# Homo sapiens Mitochondrial import inner membrane translocase subunit Tim10 (TIMM10) (entries 1 to 285 of 571)

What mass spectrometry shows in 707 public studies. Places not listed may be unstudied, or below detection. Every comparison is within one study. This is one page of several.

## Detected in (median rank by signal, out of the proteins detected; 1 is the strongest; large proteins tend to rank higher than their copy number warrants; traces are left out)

pelvis bone marrow	#280 of 5500 (1 study)
PEO1 cells	#310 of 6300 (1 study)
vertebra bone marrow	#310 of 5400 (1 study)
mobilized peripheral blood CD34+ cells	#740 of 8300 (1 study)
leukemic stem/progenitor cells	#730 of 7800 (1 study)
OV231 cells	#710 of 7200 (1 study)
skull bone marrow	#550 of 4300 (1 study)
SK-BR-3 cells	#600 of 4500 (2 studies, 530 to 670)
induced hepatocytes	#740 of 5900 (1 study)
EBC-1 cells	#710 of 5000 (2 studies, 550 to 860)
OVCAR-3 cells	#930 of 7300 (3 studies, 580 to 3600)
thyroid	#570 of 1900 (1 study)
motor cortex	#750 of 3000 (1 study)
Purkinje cells	#790 of 3400 (1 study)
mammary xenograft tumor (Homo sapiens with Mus musculus)	#1300 of 8100 (1 study)
PSN1 cells	#1300 of 8900 (1 study)
soleus muscle	#1100 of 5800 (1 study)
H460 cells	#990 of 4800 (2 studies, 840 to 1100)
pelvis	#1100 of 5400 (1 study)
OCI cells	#840 of 2900 (1 study)
intestine	#750 of 2200 (1 study)
stem cell-derived islets	#1100 of 4700 (1 study)
Merkel cell carcinoma xenograft tumor (Homo sapiens with Mus musculus)	#1700 of 11000 (1 study)
NBL-S cells	#1000 of 3900 (1 study)
SK-N-BE(2)-C cells	#1200 of 4700 (1 study)
OV81.2 cells	#1500 of 7200 (1 study)
MEG-01 cells	#1500 of 7300 (2 studies, 1400 to 1500)
A549 cells (Homo sapiens with Influenza A virus)	#1700 of 8600 (3 studies, 970 to 2000)
SK-OV-3 cells	#900 of 2400 (2 studies, 110 to 1700)
vertebra	#1400 of 5700 (1 study)
temporal artery	#1200 of 4200 (1 study)
neural progenitor cells	#1600 of 7300 (3 studies, 1100 to 2700)
hESC-derived organoids	#1600 of 7200 (1 study)
HEK293T cells (Homo sapiens with Severe acute respiratory syndrome coronavirus 2)	#1400 of 5200 (1 study)
neurons	#1400 of 5800 (1 study)
AMO-1 cells	#1200 of 3900 (2 studies, 1200 to 1300)
skull	#1300 of 4200 (2 studies, 990 to 1600)
EA.hy926 cells	#1800 of 7900 (2 studies, 1500 to 2000)
BeWo b30 cells	#1300 of 4000 (1 study)
TEX cells	#1600 of 6800 (1 study)
A431 cells	#1600 of 6200 (2 studies, 1400 to 1700)
T-REx-293 cells	#1900 of 8900 (1 study)
SET-2 cells	#1500 of 5900 (1 study)
fibroblasts (Homo sapiens with Human betaherpesvirus 5)	#1700 of 6900 (1 study)
right atrium	#1500 of 5200 (2 studies, 1400 to 1500)
A549-ACE2 cells (Homo sapiens with Severe acute respiratory syndrome-related coronavirus)	#1500 of 5700 (1 study)
NCI-H23 cells	#1600 of 6100 (2 studies, 1500 to 1700)
double-positive cells	#1600 of 5800 (1 study)
peripheral blood leukocytes	#1300 of 4100 (1 study)
1BR3-hTERT cells	#1800 of 7400 (1 study)
right atrial appendage	#1300 of 3900 (1 study)
HFFF-TERT fibroblasts (Homo sapiens with human cytomegalovirus)	#1600 of 5800 (1 study)
cerebral cortex	#1600 of 5500 (3 studies, 1400 to 2300)
prostate cancer cells	#2000 of 8400 (2 studies, 1700 to 2200)
QH cells	#1300 of 3500 (1 study)
HCC1937 cells	#1400 of 4100 (1 study)
skeletal muscle fibers	#1100 of 2400 (1 study)
BE(2)-C cells	#1600 of 5400 (2 studies, 940 to 2300)
lung adenocarcinoma cells	#1900 of 7100 (2 studies, 740 to 3000)
cultured adipocytes	#1700 of 6000 (1 study)
U-87 MG cells	#1900 of 7400 (3 studies, 1700 to 3500)
umbilical vein endothelial cells	#1600 of 5400 (3 studies, 1200 to 3800)
A549 cells (Homo sapiens with Simian adenovirus Y25 with Severe acute respiratory syndrome coronavirus 2)	#1800 of 6400 (1 study)
VL-17A cells	#1800 of 6100 (1 study)
HT-1080 cells	#2000 of 8200 (3 studies, 1700 to 4500)
colorectal tumor	#2300 of 10000 (1 study)
interventricular septum	#1700 of 5400 (1 study)
gastric cancer cell lines	#2000 of 7500 (1 study)
HEL cells	#1700 of 5500 (1 study)
B-ALL cells	#980 of 1800 (1 study)
cardiac organoids	#1600 of 5000 (2 studies, 1100 to 2100)
NLF cells	#1400 of 3600 (1 study)
cancer cell lines	#2000 of 6900 (2 studies, 1700 to 2200)
pluripotent stem cells	#1800 of 5600 (1 study)
head and neck squamous cell carcinoma tumor	#2300 of 9200 (1 study)
neuroblastoma cells	#1500 of 3800 (1 study)
heart	#1500 of 4200 (3 studies, 1000 to 2900)
synovial membrane	#2000 of 7000 (1 study)
H1975 cells	#1300 of 3000 (1 study)
HepaRG cells	#1100 of 2200 (2 studies, 990 to 1300)
AML cells	#1900 of 6000 (3 studies, 1500 to 2800)
occipital artery	#1600 of 4200 (1 study)
pancreatic islets	#1600 of 4100 (2 studies, 1400 to 1700)
naive pluripotent stem cells	#1600 of 4300 (1 study)
pheochromocytoma cells	#1500 of 3600 (1 study)
proximal tubular epithelial cells	#2000 of 6400 (1 study)
substantia nigra	#1700 of 5000 (2 studies, 1500 to 2000)
A549-ACE2 cells (Homo sapiens with Severe acute respiratory syndrome coronavirus 2)	#1800 of 5400 (2 studies, 1500 to 2100)
iPSC-derived neurons	#1800 of 5600 (2 studies, 1700 to 2000)
kidney tubulointerstitium	#2000 of 6800 (1 study)
HaCaT cells (Homo sapiens with Human alphaherpesvirus 1)	#1900 of 5800 (1 study)
T47D cells	#1500 of 3800 (5 studies, 930 to 4400)
K562 cells	#2000 of 6100 (17 studies, middle half 1800 to 2800)
N/TERT-1 keratinocytes	#2100 of 6900 (1 study)
KG-1a cells	#2000 of 6000 (1 study)
bone marrow plasma cells	#1800 of 4900 (2 studies, 660 to 2900)
RH36 cells	#1700 of 4300 (1 study)
skin fibroblasts	#1700 of 4400 (3 studies, 1500 to 2700)
bile duct	#1700 of 4600 (1 study)
dermal fibroblasts	#2000 of 5800 (5 studies, 1700 to 3500)
A549-ACE2 cells	#1900 of 5400 (2 studies, 1500 to 2300)
trophoblast stem cells	#1900 of 5200 (2 studies, 1300 to 2400)
jejunal enterocytes	#2000 of 6200 (1 study)
keratinocytes	#1700 of 4100 (4 studies, 1400 to 2600)
iPSC-derived cardiomyocytes	#2100 of 6300 (4 studies, 1500 to 2900)
germinal vesicle oocytes	#2000 of 6000 (1 study)
left atrium	#1900 of 5300 (1 study)
kidney	#1300 of 2500 (2 studies, 1300 to 1400)
adipocytes	#1600 of 3700 (2 studies, 1300 to 1900)
frontal cortex	#1700 of 4100 (3 studies, 1600 to 2100)
iPSC-derived midbrain dopaminergic neurons	#2200 of 6800 (2 studies, 1700 to 2700)
THP-1 macrophages	#2000 of 5500 (7 studies, 480 to 4200)
left ventricle	#1900 of 5000 (5 studies, 1500 to 2700)
OMM2.5 cells	#1500 of 3400 (1 study)
A549 cells (Homo sapiens with Human adenovirus C serotype 5)	#2000 of 5600 (1 study)
SW480 cells	#2400 of 7900 (5 studies, 1400 to 4000)
LUHMES cells	#1800 of 4700 (2 studies, 960 to 2700)
pancreatic neuroendocrine neoplasm	#2300 of 7000 (1 study)
RPMI-8226 cells	#2100 of 6200 (2 studies)
skin mast cells	#1500 of 2900 (1 study)
HMC3 cells	#2400 of 8100 (2 studies, 680 to 4200)
Jurkat cells	#2200 of 6300 (14 studies, middle half 1800 to 3600)
AC16 cells	#2200 of 6500 (2 studies, 1800 to 2600)
THP-1 cells	#2100 of 6000 (5 studies, 1500 to 3300)
OVCAR-8 cells	#2200 of 6300 (2 studies, 1000 to 3300)
A375R cells	#2100 of 5600 (1 study)
Huh7 xenograft tumor (Homo sapiens with Mus musculus)	#1800 of 4400 (1 study)
SNU-C5 cells (Homo sapiens with Escherichia coli)	#2600 of 9100 (1 study)
SW620 cells	#2100 of 5700 (2 studies, 2000 to 2200)
lung	#2600 of 8800 (3 studies, 1800 to 4200)
dorsolateral prefrontal cortex	#1500 of 2800 (1 study)
Kasumi-1 cells	#2000 of 5200 (2 studies, 1200 to 2800)
A549 cells	#2200 of 6300 (18 studies, middle half 1400 to 3000)
PLB-985 cells	#2100 of 5900 (1 study)
adipose tissue mast cells	#1500 of 3000 (1 study)
liver	#2100 of 5600 (8 studies, middle half 1800 to 3100)
WM239A cells	#2400 of 7200 (1 study)
Huh7 cells	#2400 of 7300 (10 studies, middle half 2000 to 4600)
Hep3B2.1-7 cells	#2300 of 6600 (1 study)
CHME3 cells	#1700 of 3800 (1 study)
HaCaT cells	#2100 of 5800 (5 studies, 1500 to 3900)
MCF7 and T47D cells	#2400 of 7400 (1 study)
U1 cells (Homo sapiens with Human immunodeficiency virus 1)	#2300 of 6400 (1 study)
skin	#1900 of 4400 (2 studies, 1600 to 2200)
SNU-C5 cells	#2500 of 8000 (1 study)
A2780 cells	#2500 of 7600 (2 studies, 2300 to 2700)
SK-N-BE(2) cells (Homo sapiens with Human alphaherpesvirus 3)	#2200 of 5600 (1 study)
143B cells	#1900 of 4500 (1 study)
Flp-In 293 cells	#2500 of 7700 (1 study)
SK-MEL-239 cells	#2000 of 4700 (1 study)
kidney cortex	#2300 of 6200 (1 study)
conventional CD4+ T cells	#1600 of 3000 (1 study)
placental villi	#1700 of 3200 (1 study)
brainstem organoids	#1600 of 3000 (1 study)
CD4+ T cells	#2600 of 7700 (2 studies, 1800 to 3400)
HL-60 cells	#2200 of 5500 (4 studies, 1500 to 3500)
sensorimotor cortex	#1700 of 3200 (1 study)
SK-N-BE(2) cells	#2400 of 6600 (2 studies, 1900 to 2900)
SIG-M5 cells	#2300 of 5800 (1 study)
KYSE-270 cells	#2700 of 8300 (1 study)
HEK293T cells	#2300 of 6200 (25 studies, middle half 1900 to 3200)
2-cell embryo	#2300 of 6100 (1 study)
PC-3 cells	#2600 of 7500 (5 studies, 1100 to 3300)
RS4;11 cells	#2300 of 5800 (1 study)
HK-2 cells	#2100 of 4600 (2 studies, 1500 to 2600)
SU.86.86 cells	#2700 of 7900 (1 study)
PL-21 cells	#2300 of 5700 (1 study)
SF188 cells	#1600 of 2800 (1 study)
hippocampus	#2000 of 4100 (3 studies, 980 to 2200)
alveolar type 2 epithelial cells	#1600 of 2600 (1 study)
SD-1 cells	#2300 of 5700 (1 study)
umbilical cord blood	#1400 of 2200 (1 study)
PANC-1 and stellate cell co-culture	#1500 of 2200 (1 study)
bone marrow mesenchymal stromal cells	#2400 of 5800 (1 study)
HEK293 cells	#2600 of 6700 (28 studies, middle half 2000 to 3500)
LNCaP cells	#2500 of 6300 (3 studies, 1300 to 4900)
MCF-7 cells	#2500 of 6400 (19 studies, middle half 1600 to 3200)
BT-549 cells	#2300 of 5200 (2 studies, 860 to 3700)
HCT116 cells	#2600 of 7100 (10 studies, middle half 2500 to 3600)
peripheral blood mononuclear cells	#2400 of 5900 (2 studies, 1800 to 3000)
regulatory T cells	#1800 of 3100 (1 study)
middle temporal gyrus	#1800 of 3200 (1 study)
NB4 cells	#2200 of 4900 (2 studies, 1800 to 2600)
induced pluripotent stem cells	#2800 of 7800 (11 studies, middle half 1800 to 3500)
HGEK-16 gingival keratinocytes (Homo sapiens with Aggregatibacter actinomycetemcomitans)	#1800 of 3300 (1 study)
MCF10A cells	#2600 of 6800 (4 studies, 720 to 4000)
KG-1 cells	#2500 of 6000 (1 study)
HSB-2 cells	#1900 of 3300 (1 study)
kidney tubules	#2300 of 5000 (1 study)
gingival fibroblasts (Homo sapiens with Human alphaherpesvirus 1)	#2300 of 5200 (1 study)
muscle-tendon tissue	#1800 of 3000 (1 study)
T cells	#2200 of 4600 (2 studies, 2000 to 2400)
cancer-associated fibroblasts	#2600 of 6400 (1 study)
colorectal cancer organoids	#2600 of 6200 (3 studies, 1800 to 4100)
T2 cells	#2200 of 4700 (1 study)
HSMM-C3 cells	#2100 of 4100 (1 study)
A549-hACE2 cells	#2700 of 6700 (1 study)
SK-N-SH cells	#1900 of 3300 (1 study)
CD4+CCR6+ T cells	#2300 of 5000 (1 study)
MM.1S cells	#2400 of 5400 (7 studies, 1200 to 3800)
H1792 cells	#1800 of 2900 (1 study)
pancreatic cancer cell lines	#1900 of 3500 (1 study)
ovarian tumor	#2800 of 7300 (3 studies, 2300 to 3600)
U2OS cells	#2600 of 6500 (12 studies, middle half 2300 to 3700)
A549-hACE2 cells (Homo sapiens with Severe acute respiratory syndrome coronavirus 2)	#2700 of 6700 (1 study)
OCI-AML2 cells	#2400 of 5200 (2 studies, 1700 to 3100)
high-grade glioma	#2200 of 4600 (1 study)
HUVEC	#3000 of 8500 (3 studies, 2500 to 3800)
SK-N-SH cells (Homo sapiens with West Nile virus)	#1900 of 3200 (1 study)
C3A cells	#1900 of 3400 (1 study)
MDA-MB-231 cells	#2300 of 4900 (19 studies, middle half 1300 to 3700)
adrenal gland	#2800 of 6900 (2 studies, 1600 to 3900)
placental villi (Homo sapiens with Zika virus)	#1900 of 3200 (1 study)
fibroblasts	#2800 of 7000 (4 studies, 2100 to 4400)
451Lu cells	#2100 of 4000 (1 study)
Ramos cells	#2700 of 6700 (2 studies, 2600 to 2800)
CD3+ T cells	#1900 of 3100 (1 study)
granulosa cells	#2100 of 4000 (2 studies, 1100 to 3200)
naive T cells	#2500 of 5400 (1 study)
JeKo-1 cells	#2500 of 5500 (1 study)
MM6 cells	#2600 of 5900 (1 study)
endothelial colony forming cells	#3100 of 8300 (1 study)
SK-MEL-2 cells	#2700 of 6600 (1 study)
HEL92.1.7 cells	#2600 of 5800 (1 study)
differentiated neural progenitor cells	#2600 of 5900 (1 study)
UT-7 cells	#2600 of 5900 (1 study)
SUIT-2 cells	#1700 of 2500 (1 study)
liver spheroids	#2600 of 5900 (1 study)
SK-N-SH cells (Homo sapiens with Japanese encephalitis virus)	#1900 of 3200 (1 study)
premotor cortex	#2100 of 3700 (1 study)
diffuse intrinsic pontine glioma cells	#1700 of 2600 (1 study)
medulloblastoma tumor	#3100 of 8300 (1 study)
prefrontal cortex	#3200 of 8500 (1 study)
H4 neuroglioma cells	#2000 of 3500 (1 study)
monocyte-derived macrophages	#2600 of 5800 (3 studies, 1300 to 2800)
chronic lymphocytic leukemia cells	#2200 of 4000 (2 studies, 1800 to 2600)
UM-UC-3 cells	#2500 of 5200 (1 study)
dermal microvascular endothelial cells	#2800 of 6700 (2 studies, 2400 to 3200)
monocytes	#2200 of 3900 (1 study)
OCI-AML3 cells	#2500 of 5200 (2 studies, 2000 to 3000)
ME-1 cells	#2600 of 5800 (1 study)
hepatocytes	#2500 of 5100 (3 studies, 2200 to 3300)
MD55A3 cells	#3000 of 7700 (1 study)
HGEK-16 gingival keratinocytes (Homo sapiens with Aggregatibacter aphrophilus)	#2000 of 3300 (1 study)
CD34+ hematopoietic stem/progenitor cells	#2900 of 7000 (1 study)
blood outgrowth endothelial cells	#3200 of 8300 (1 study)
OMM2.3 cells	#2000 of 3300 (1 study)
MV4-11 cells	#2800 of 6300 (6 studies, 2000 to 4400)
VCaP cells	#2800 of 6300 (2 studies, 2700 to 2800)
neutrophils	#2100 of 3800 (2 studies, 1000 to 3300)
SaOS-2 cells	#2600 of 5400 (2 studies, 710 to 4400)
N/TERT keratinocytes	#2400 of 4700 (1 study)
HEK293 Flp-In cells	#3200 of 8400 (1 study)
iPSC-derived neuronal cells	#3100 of 7600 (1 study)
Panc-1 cells	#2800 of 6200 (6 studies, 1100 to 4500)
PEER cells	#2000 of 3400 (1 study)
RC-K8 cells	#3100 of 7800 (1 study)
CCRF-CEM cells	#2100 of 3600 (1 study)
HepG2 cells	#3100 of 7500 (12 studies, middle half 2900 to 3500)
OCI-AML5 cells	#2700 of 5900 (1 study)
LS174T cells	#2100 of 3500 (1 study)
brain	#2500 of 5100 (3 studies, 2300 to 2700)
MOLM-13 cells	#2700 of 5800 (3 studies, 1400 to 4200)
HAP1 cells	#3000 of 7100 (6 studies, 1700 to 4400)
exocrine pancreas	#2700 of 5800 (2 studies, 1500 to 3900)
A1847 cells	#2400 of 4400 (1 study)
SH-SY5Y cells	#3100 of 7500 (11 studies, middle half 1900 to 4200)
LP-1 cells	#3200 of 8100 (1 study)
OCI-Ly1 cells	#3200 of 7900 (1 study)
T-ALL cells	#3100 of 7500 (1 study)
A549 cells (Homo sapiens with Severe acute respiratory syndrome coronavirus 2)	#2700 of 5500 (2 studies, 1300 to 4000)
RD cells	#3200 of 7700 (2 studies, 2200 to 4100)
retinal pigment epithelium	#3000 of 7100 (1 study)
DLD-1 cells	#2400 of 4600 (5 studies, 2100 to 4500)
skin organoid epidermis	#3000 of 7100 (1 study)
bronchial epithelial cells	#2700 of 5500 (1 study)
aortic endothelial cells	#3300 of 8600 (1 study)
SNU-423 cells	#2900 of 6600 (1 study)
brain endothelial cells	#3300 of 8500 (1 study)
induced neurons	#3200 of 7600 (3 studies, 2600 to 3700)
BT40 cells	#2500 of 4600 (1 study)
colon submucosa/wall	#2000 of 3000 (1 study)
U937 cells	#2700 of 5400 (6 studies, 2400 to 3700)
iPSC-derived dopaminergic neurons	#3400 of 8800 (1 study)
esophagus	#2800 of 6000 (1 study)